SM 43:0;O2

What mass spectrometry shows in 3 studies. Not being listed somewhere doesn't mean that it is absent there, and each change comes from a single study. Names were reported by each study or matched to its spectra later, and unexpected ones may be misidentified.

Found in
• 22Rv1 cells (Homo sapiens)  1 study
• superior frontal white matter (Homo sapiens)  1 study
• superior parietal white matter (Homo sapiens)  1 study
• ear skin (Mus musculus)  1 study